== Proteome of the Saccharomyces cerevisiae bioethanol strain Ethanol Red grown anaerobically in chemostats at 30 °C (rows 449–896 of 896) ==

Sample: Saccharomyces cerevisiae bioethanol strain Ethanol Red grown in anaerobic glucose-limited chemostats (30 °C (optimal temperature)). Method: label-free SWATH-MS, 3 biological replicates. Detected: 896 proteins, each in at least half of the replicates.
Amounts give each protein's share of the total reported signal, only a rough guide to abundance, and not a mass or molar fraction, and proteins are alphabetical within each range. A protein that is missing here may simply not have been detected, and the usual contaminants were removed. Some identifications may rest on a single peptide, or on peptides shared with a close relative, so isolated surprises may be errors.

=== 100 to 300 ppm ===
gene,description
AAT2,"Aspartate aminotransferase, cytoplasmic"
ACS2,Acetyl-coenzyme A synthetase 2
ALO1,"D-arabinono-1,4-lactone oxidase"
ALT1,"Alanine aminotransferase, mitochondrial"
AMS1,Alpha-mannosidase
APE2,"Aminopeptidase 2, mitochondrial"
ARC35,Actin-related protein 2/3 complex subunit 2
ARL1,ADP-ribosylation factor-like protein 1
ARO2,Chorismate synthase ARO2
ARP2,Actin-related protein 2
ARP3,Actin-related protein 3
ASN2,Asparagine synthetase [glutamine-hydrolyzing] 2
ATP15,"ATP synthase subunit epsilon, mitochondrial"
ATP16,"ATP synthase subunit delta, mitochondrial"
BFR1,Nuclear segregation protein BFR1
BIO2,"Biotin synthase, mitochondrial"
BNA3,Probable kynurenine--oxoglutarate transaminase BNA3
CAM1,Elongation factor 1-gamma 1
CBF5,H/ACA ribonucleoprotein complex subunit CBF5
CCT2,T-complex protein 1 subunit beta
CCT3,T-complex protein 1 subunit gamma
CCT4,T-complex protein 1 subunit delta
CCT6,T-complex protein 1 subunit zeta
CCT7,T-complex protein 1 subunit eta
CIT2,"Citrate synthase, peroxisomal"
DED81,"Asparagine--tRNA ligase, cytoplasmic"
DLD2,D-2-hydroxyglutarate--pyruvate transhydrogenase DLD2
DNM1,Dynamin-related protein DNM1
DYS1,Deoxyhypusine synthase
ELP2,Elongator complex protein 2
EMP24,Endosomal protein P24B
ENT3,Epsin-3
ERG2,C-8 sterol isomerase ERG2
ERG9,Squalene synthase ERG9
ERV14,ER-derived vesicles protein ERV14
ERV25,Endoplasmic reticulum vesicle protein 25
FAA1,Long-chain-fatty-acid--CoA ligase 1
FMP41,"Oxaloacetate tautomerase FMP41, mitochondrial"
FMP52,"Protein FMP52, mitochondrial"
FRA1,Putative Xaa-Pro aminopeptidase FRA1
FUM1,"Fumarate hydratase, mitochondrial"
GCY1,Glycerol 2-dehydrogenase (NADP(+))
GOR1,Glyoxylate reductase 1
GPD1,Glycerol-3-phosphate dehydrogenase [NAD(+)] 1
GRX2,Glutaredoxin-2
HEM1,"5-aminolevulinate synthase, mitochondrial"
HUB1,Ubiquitin-like modifier HUB1
HXT6,High-affinity hexose transporter HXT6
KAP123,Importin subunit beta-4
KES1,Oxysterol-binding protein homolog 4
KTR1,"Alpha-1,2 mannosyltransferase KTR1"
LEU1,3-isopropylmalate dehydratase
LYS1,"Saccharopine dehydrogenase [NAD(+), L-lysine-forming]"
LYS20,"Homocitrate synthase, cytosolic isozyme"
LYS21,"Homocitrate synthase, mitochondrial"
MAL12,Alpha-glucosidase MAL12
MAM33,Mitochondrial acidic protein MAM33
MNP1,Large ribosomal subunit protein bL12m
MTC1,Maintenance of telomere capping protein 1
NAP1,Nucleosome assembly protein
NFS1,"Cysteine desulfurase, mitochondrial"
NIF3,NGG1-interacting factor 3
NIP1,Eukaryotic translation initiation factor 3 subunit C
NOP1,rRNA 2'-O-methyltransferase fibrillarin
PCS60,Oxalate--CoA ligase
PDH1,Probable 2-methylcitrate dehydratase
PDX3,Pyridoxamine 5'-phosphate oxidase
PHB1,Prohibitin-1
POX1,Acyl-coenzyme A oxidase
PRD1,Saccharolysin
PRE10,Probable proteasome subunit alpha type-7
PRE2,Proteasome subunit beta type-5
PRE8,Proteasome subunit alpha type-2
PRE9,Proteasome subunit alpha type-3
PRO2,Gamma-glutamyl phosphate reductase
PRO3,Pyrroline-5-carboxylate reductase
PRS2,Ribose-phosphate pyrophosphokinase 2
PRS3,Ribose-phosphate pyrophosphokinase 3
PRT1,Eukaryotic translation initiation factor 3 subunit B
PTC2,Protein phosphatase 2C homolog 2
PUP2,Proteasome subunit alpha type-5
RAD23,UV excision repair protein RAD23
RIM1,"Single-stranded DNA-binding protein RIM1, mitochondrial"
RLI1,Translation initiation factor RLI1
RNA1,Ran GTPase-activating protein 1
RPE1,Ribulose-phosphate 3-epimerase
RPL15A,Large ribosomal subunit protein eL15A
RPL24B,Large ribosomal subunit protein eL24B
RPL32,Large ribosomal subunit protein eL32
RPL33A,Large ribosomal subunit protein eL33A
RPL33B,Large ribosomal subunit protein eL33B
RPL43B,Large ribosomal subunit protein eL43B
RPL8B,Large ribosomal subunit protein eL8B
RPN1,26S proteasome regulatory subunit RPN1
RPN10,26S proteasome regulatory subunit RPN10
RPN11,Ubiquitin carboxyl-terminal hydrolase RPN11
RPP1A,Large ribosomal subunit protein P1A
RPP1B,Large ribosomal subunit protein P1B
RPS0B,Small ribosomal subunit protein uS2B
RPS10A,Small ribosomal subunit protein eS10A
RPS1A,Small ribosomal subunit protein eS1A
RPS23A,Small ribosomal subunit protein uS12
RPS27B,Small ribosomal subunit protein eS27B
RPT6,26S proteasome regulatory subunit 8 homolog
RVB2,RuvB-like protein 2
SBP1,Single-stranded nucleic acid-binding protein
SCW10,Probable family 17 glucosidase SCW10
SEC23,Protein transport protein SEC23
SEC24,Protein transport protein SEC24
SEC61,Protein transport protein SEC61
SER33,D-3-phosphoglycerate dehydrogenase 2
SHM1,"Serine hydroxymethyltransferase, mitochondrial"
SIS1,Protein SIS1
SLA2,Protein SLA2
SMD3,Small nuclear ribonucleoprotein Sm D3
STO1,Nuclear cap-binding protein complex subunit 1
SUP35,Eukaryotic peptide chain release factor GTP-binding subunit
SXM1,Importin beta SMX1
TFS1,Carboxypeptidase Y inhibitor
TIF35,Eukaryotic translation initiation factor 3 subunit G
TIM44,Mitochondrial import inner membrane translocase subunit TIM44
TRX1,Thioredoxin-1
TUP1,General transcriptional corepressor TUP1
UGA1,4-aminobutyrate aminotransferase
VPS1,Vacuolar protein sorting-associated protein 1
WBP1,Dolichyl-diphosphooligosaccharide--protein glycosyltransferase subunit WBP1
YAR1,Ankyrin repeat-containing protein YAR1
YDL086W,Putative carboxymethylenebutenolidase
YER156C,MYG1 protein YER156C
YGR201C,Putative elongation factor 1 gamma homolog
YJR096W,Uncharacterized oxidoreductase YJR096W
YMR027W,Damage-control phosphatase YMR027W
YMR196W,Uncharacterized protein YMR196W
YMR315W,Uncharacterized protein YMR315W
YPR010C-A,UPF0495 protein YPR010C-A
YUH1,Ubiquitin carboxyl-terminal hydrolase YUH1

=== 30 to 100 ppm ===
gene,name
AAP1,Alanine/arginine aminopeptidase
ACB1,Acyl-CoA-binding protein
ACP1,"Acyl carrier protein, mitochondrial"
ADE8,Phosphoribosylglycinamide formyltransferase
ADH2,Alcohol dehydrogenase 2
AIM2,Protein AIM2
AMD1,AMP deaminase
APA1,Protein APA1
APE3,Aminopeptidase Y
APE4,Aspartyl aminopeptidase 4
ARC1,tRNA-aminoacylation cofactor ARC1
ARC19,Actin-related protein 2/3 complex subunit 4
ARC40,Actin-related protein 2/3 complex subunit 1
ARO3,"Phospho-2-dehydro-3-deoxyheptonate aldolase, phenylalanine-inhibited"
ARX1,Probable metalloprotease ARX1
ASN1,Asparagine synthetase [glutamine-hydrolyzing] 1
ATP11,"Protein ATP11, mitochondrial"
ATP20,"ATP synthase subunit g, mitochondrial"
AYR1,NADPH-dependent 1-acyldihydroxyacetone phosphate reductase
BAT2,"Branched-chain-amino-acid aminotransferase, cytosolic"
BCP1,Protein BCP1
BRX1,Ribosome biogenesis protein BRX1
CAB2,Phosphopantothenate--cysteine ligase CAB2
CAB4,Phosphopantetheine adenylyltransferase
CAP1,F-actin-capping protein subunit alpha
CAT5,"5-demethoxyubiquinone hydroxylase, mitochondrial"
CBR1,NADH-cytochrome b5 reductase 1
CCT5,T-complex protein 1 subunit epsilon
CCT8,T-complex protein 1 subunit theta
CDC10,Cell division control protein 10
CDC11,Cell division control protein 11
CDC12,Cell division control protein 12
CDC3,Cell division control protein 3
CDC37,Hsp90 co-chaperone Cdc37
CLU1,Clustered mitochondria protein 1
CMK1,Calcium/calmodulin-dependent protein kinase I
CPS1,Carboxypeptidase S
CRM1,Exportin-1
CRN1,Coronin-like protein
CUB1,Cu(2+) suppressing and bleomycin sensitive protein 1
CYB2,L-lactate dehydrogenase (cytochrome)
DBP3,ATP-dependent RNA helicase DBP3
DBP5,ATP-dependent RNA helicase DBP5
DOA1,Protein DOA1
DOM34,Protein DOM34
DSE4,"Glucan endo-1,3-beta-D-glucosidase 1"
DUT1,Deoxyuridine 5'-triphosphate nucleotidohydrolase
ECM15,UPF0045 protein ECM15
EFM5,Protein-lysine N-methyltransferase EFM5
EHT1,Medium-chain fatty acid ethyl ester synthase/esterase 2
EMC2,ER membrane protein complex subunit 2
ENT2,Epsin-2
ERG26,"Sterol-4-alpha-carboxylate 3-dehydrogenase ERG26, decarboxylating"
ERG27,3-keto-steroid reductase ERG27
ERG3,Delta(7)-sterol 5(6)-desaturase ERG3
ERP1,Protein ERP1
ETR1,"Enoyl-[acyl-carrier-protein] reductase, mitochondrial"
EUG1,Protein disulfide-isomerase EUG1
FMS1,Polyamine oxidase FMS1
FPR3,Peptidyl-prolyl cis-trans isomerase
FRS2,Phenylalanine--tRNA ligase alpha subunit
gag-pol,Probable RNA-directed RNA polymerase
GET3,ATPase GET3
GET4,Golgi to ER traffic protein 4
GLT1,Glutamate synthase [NADH]
GRX3,Monothiol glutaredoxin-3
GRX8,Glutaredoxin-8
GSY1,Glycogen [starch] synthase isoform 1
HBN1,Putative nitroreductase HBN1
HIS5,Histidinol-phosphate aminotransferase
HRB1,Serine/arginine (SR)-type shuttling mRNA binding protein HRB1
HSP12,12 kDa heat shock protein
HTS1,"Histidine--tRNA ligase, mitochondrial"
HYP2,Eukaryotic translation initiation factor 5A-1
IMD2,Inosine-5'-monophosphate dehydrogenase 2
LSB5,LAS seventeen-binding protein 5
LSC2,"Succinate--CoA ligase [ADP-forming] subunit beta, mitochondrial"
LYS2,L-2-aminoadipate reductase
MAN2,Mannitol dehydrogenase 2
MAP2,Methionine aminopeptidase 2
MCA1,Metacaspase-1
MHT1,Homocysteine S-methyltransferase 1
MIC60,MICOS complex subunit MIC60
MKT1,Post-transcriptional regulator MKT1
MRT4,Ribosome assembly factor MRT4
MVD1,Diphosphomevalonate decarboxylase
NCL1,Multisite-specific tRNA:(cytosine-C(5))-methyltransferase
NDI1,"Rotenone-insensitive NADH-ubiquinone oxidoreductase, mitochondrial"
NIT3,Omega-amidase NIT3
NMD3,60S ribosomal export protein NMD3
NOP2,25S rRNA (cytosine(2870)-C(5))-methyltransferase
NPL3,Serine/arginine (SR)-type shuttling mRNA binding protein NPL3
NQM1,Transaldolase NQM1
NTH1,Cytosolic neutral trehalase
NUG1,Nuclear GTP-binding protein NUG1
NUM1,Nuclear migration protein NUM1
OLE1,Acyl-CoA desaturase 1
OSM1,Fumarate reductase 2
PBI2,Protease B inhibitor 1
PDC5,Pyruvate decarboxylase isozyme 2
PDX1,"Pyruvate dehydrogenase complex protein X component, mitochondrial"
PET18,Protein PET18
PHO13,4-nitrophenylphosphatase
PNP1,Purine nucleoside phosphorylase
PRE1,Proteasome subunit beta type-4
PRS5,Ribose-phosphate pyrophosphokinase 5
PSE1,Importin subunit beta-3
PST1,Cell wall mannoprotein PST1
PTC3,Protein phosphatase 2C homolog 3
PUB1,Nuclear and cytoplasmic polyadenylated RNA-binding protein PUB1
PUT2,"Delta-1-pyrroline-5-carboxylate dehydrogenase, mitochondrial"
PXP2,Peroxisomal protein 2
QRI1,UDP-N-acetylglucosamine pyrophosphorylase
RAS1,Ras-like protein 1
RBK1,Ribokinase
RCK2,Serine/threonine-protein kinase RCK2
RGI2,Respiratory growth induced protein 2
RHO3,GTP-binding protein RHO3
RPB7,DNA-directed RNA polymerase II subunit RPB7
RPB8,"DNA-directed RNA polymerases I, II, and III subunit RPABC3"
RPB9,DNA-directed RNA polymerase II subunit RPB9
RPC40,DNA-directed RNA polymerases I and III subunit RPAC1
RPL22B,Large ribosomal subunit protein eL22B
RPL8A,Large ribosomal subunit protein eL8A
RPN12,26S proteasome regulatory subunit RPN12
RPN2,26S proteasome regulatory subunit RPN2
RPN3,26S proteasome regulatory subunit RPN3
RPN6,26S proteasome regulatory subunit RPN6
RPN8,26S proteasome regulatory subunit RPN8
RPS1B,Small ribosomal subunit protein eS1B
RPS9A,Small ribosomal subunit protein uS4A
RPS9B,Small ribosomal subunit protein uS4B
RPT2,26S proteasome regulatory subunit 4 homolog
RPT3,26S proteasome regulatory subunit 6B homolog
RPT4,26S proteasome subunit RPT4
RRP5,rRNA biogenesis protein RRP5
RSR1,Ras-related protein RSR1
RTN1,Reticulon-like protein 1
RVS161,Reduced viability upon starvation protein 161
SAC1,Phosphatidylinositol-3-phosphatase SAC1
SCL1,Proteasome subunit alpha type-1
SDS23,Protein SDS23
SEC17,Alpha-soluble NSF attachment protein
SEC31,Protein transport protein SEC31
SER2,Phosphoserine phosphatase
SHP1,UBX domain-containing protein 1
SOL2,6-phosphogluconolactonase-like protein 2
SPT16,FACT complex subunit SPT16
SSA3,Heat shock protein SSA3
SSD1,Protein SSD1
SSE2,Heat shock protein homolog SSE2
SSQ1,"Iron-sulfur cluster biogenesis chaperone, mitochondrial"
STM1,Suppressor protein STM1
SUI1,Eukaryotic translation initiation factor eIF-1
SUI2,Eukaryotic translation initiation factor 2 subunit alpha
SUI3,Eukaryotic translation initiation factor 2 subunit beta
SUP45,Eukaryotic peptide chain release factor subunit 1
SVF1,Ceramide-binding protein SVF1
SWD2,COMPASS component SWD2
TCB1,Tricalbin-1
TCP1,T-complex protein 1 subunit alpha
TOM22,Mitochondrial import receptor subunit TOM22
TOM40,Mitochondrial import receptor subunit TOM40
TPD3,Protein phosphatase PP2A regulatory subunit A
TRM2,tRNA (uracil(54)-C(5))-methyltransferase
TRP3,Multifunctional tryptophan biosynthesis protein
TSL1,Trehalose synthase complex regulatory subunit TSL1
TUB3,Tubulin alpha-3 chain
TUM1,Thiosulfate sulfurtransferase TUM1
TY1B-NL2,Transposon Ty1-NL2 Gag-Pol polyprotein
TYS1,"Tyrosine--tRNA ligase, cytoplasmic"
UBC4,Ubiquitin-conjugating enzyme E2 4
UBP6,Ubiquitin carboxyl-terminal hydrolase 6
UGA2,Succinate-semialdehyde dehydrogenase [NADP(+)]
VAC8,Vacuolar protein 8
VMA8,V-type proton ATPase subunit D
WRS1,"Tryptophan--tRNA ligase, cytoplasmic"
YAT2,Carnitine O-acetyltransferase YAT2
YCR090C,UPF0587 protein YCR090C
YHI9,Uncharacterized isomerase YHI9
YHR020W,Putative proline--tRNA ligase YHR020W
YHR138C,Uncharacterized protein YHR138C
YOR289W,Uncharacterized protein YOR289W
YPL067C,Uncharacterized protein YPL067C
YRO2,Protein YRO2
YSA1,ADP-ribose pyrophosphatase

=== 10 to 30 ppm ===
symbol,protein name
AAH1,Adenine deaminase
ACL4,Assembly chaperone of RPL4
AIM46,"Altered inheritance of mitochondria protein 46, mitochondrial"
BFR2,Protein BFR2
CSE1,Importin alpha re-exporter
CSR1,Phosphatidylinositol transfer protein CSR1
CYC1,Cytochrome c isoform 1
DBP2,ATP-dependent RNA helicase DBP2
DPH5,Diphthine methyl ester synthase
DTD1,D-aminoacyl-tRNA deacylase
ELO3,Fatty acid elongase 3
ENP1,Essential nuclear protein 1
ERP4,Protein ERP4
ERV29,ER-derived vesicles protein ERV29
GBP2,Serine/arginine (SR)-type shuttling mRNA binding protein GBP2
GCN1,eIF-2-alpha kinase activator GCN1
GGA2,ADP-ribosylation factor-binding protein GGA2
GIM5,Prefoldin subunit 5
GLN1,Glutamine synthetase
GPG1,Heterotrimeric G protein gamma subunit GPG1
HCH1,Hsp90 co-chaperone HCH1
HEK2,Heterogeneous nuclear rnp K-like protein 2
HOC1,Putative glycosyltransferase HOC1
HRR25,Casein kinase I homolog HRR25
HSP26,Heat shock protein 26
HXT3,Low-affinity glucose transporter HXT3
IML2,Inclusion body clearance protein IML2
INO1,Inositol-3-phosphate synthase
LHP1,La protein homolog
LHS1,Heat shock protein 70 homolog LHS1
MAS2,Mitochondrial-processing peptidase subunit alpha
MCK1,Protein kinase MCK1
MDJ1,"DnaJ homolog 1, mitochondrial"
MEF1,"Elongation factor G, mitochondrial"
MEX67,mRNA export factor MEX67
MGE1,"GrpE protein homolog, mitochondrial"
MPD2,Protein disulfide isomerase MPD2
MRP1,Small ribosomal subunit protein mS43
MRPL7,Large ribosomal subunit protein uL5m
MRPS18,Small ribosomal subunit protein uS11m
MSC1,Meiotic sister chromatid recombination protein 1
MSF1,"Phenylalanine--tRNA ligase, mitochondrial"
MSS116,"ATP-dependent RNA helicase MSS116, mitochondrial"
NEW1,[NU+] prion formation protein 1
NIP7,60S ribosome subunit biogenesis protein NIP7
NOP4,Nucleolar protein 4
NSR1,Nuclear localization sequence-binding protein
POB3,FACT complex subunit POB3
POS5,"NADH kinase POS5, mitochondrial"
PPH22,Serine/threonine-protein phosphatase PP2A-2 catalytic subunit
PPX1,Polyphosphatase
PRE3,Proteasome subunit beta type-1
RAI1,Decapping nuclease RAI1
RBG2,Ribosome-interacting GTPase 2
RET2,Coatomer subunit delta
RIB5,Riboflavin synthase
RIX1,Pre-rRNA-processing protein RIX1
RPB4,DNA-directed RNA polymerase II subunit RPB4
RPG1,Eukaryotic translation initiation factor 3 subunit A
RPL26B,Large ribosomal subunit protein uL24B
RPN9,26S proteasome regulatory subunit RPN9
RSC6,Chromatin structure-remodeling complex protein RSC6
RSC8,Chromatin structure-remodeling complex protein RSC8
RVS167,Reduced viability upon starvation protein 167
SDS22,Protein phosphatase 1 regulatory subunit SDS22
SDS24,Protein SDS24
SEC1,Protein transport protein SEC1
SEC21,Coatomer subunit gamma
SHB17,"Sedoheptulose 1,7-bisphosphatase"
SMX2,Small nuclear ribonucleoprotein G
SSO2,Protein SSO2
SYP1,Suppressor of yeast profilin deletion
TIF34,Eukaryotic translation initiation factor 3 subunit I
TIF4631,Eukaryotic initiation factor 4F subunit p150
TIM50,Mitochondrial import inner membrane translocase subunit TIM50
TOM20,Mitochondrial import receptor subunit TOM20
TOS1,"Probable circularly permuted 1,3-beta-glucanase TOS1"
TPA1,"Prolyl 3,4-dihydroxylase TPA1"
TRM44,tRNA (uracil-O(2)-)-methyltransferase
URA1,Dihydroorotate dehydrogenase (fumarate)
URA7,CTP synthase 1
URE2,Protein URE2
VPS29,Vacuolar protein sorting-associated protein 29
XPT1,Xanthine phosphoribosyltransferase 1
YBL036C,Pyridoxal phosphate homeostasis protein
YIM1,Protein YIM1
YJL055W,LOG family protein YJL055W
YOR131C,Uncharacterized hydrolase YOR131C
YRA1,RNA annealing protein YRA1

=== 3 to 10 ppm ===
gene,protein name
COP1,Coatomer subunit alpha
DSS4,Protein DSS4
ECM4,Glutathione S-transferase omega-like 2
ERG12,Mevalonate kinase
ERG28,Ergosterol biosynthetic protein 28
ERO1,Endoplasmic oxidoreductin-1
GDH2,NAD-specific glutamate dehydrogenase
MIS1,"C-1-tetrahydrofolate synthase, mitochondrial"
MPD1,Protein disulfide-isomerase MPD1
PRE4,Proteasome subunit beta type-7
PYK2,Pyruvate kinase 2
RFC3,Replication factor C subunit 3
RQC2,Ribosome quality control complex subunit 2
SCO1,"Protein SCO1, mitochondrial"
SFB3,SED5-binding protein 3
SPT5,Transcription elongation factor SPT5
SRP54,Signal recognition particle subunit SRP54
SVL3,Styryl dye vacuolar localization protein 3
URA8,CTP synthase 2
URM1,Ubiquitin-related modifier 1
UTP4,U3 small nucleolar RNA-associated protein 4
VPS74,Vacuolar protein sorting-associated protein 74
WTM2,Transcriptional modulator WTM2
YNR040W,Uncharacterized protein YNR040W

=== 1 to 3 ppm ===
gene or accession,name
ACS1,Acetyl-coenzyme A synthetase 1
AVL9,Late secretory pathway protein AVL9
DET1,Broad-range acid phosphatase DET1
P01546,M1-1 protoxin
PBP1,PAB1-binding protein 1
REE1,Regulation of enolase protein 1
RFS1,Protein RFS1
RPS15,Small ribosomal subunit protein uS19
TWF1,Twinfilin-1

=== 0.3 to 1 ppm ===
gene,protein
ATG42,Vacuolar serine-type carboxypeptidase ATG42
CAJ1,Protein CAJ1
TMA22,Translation machinery-associated protein 22
TSA2,Peroxiredoxin TSA2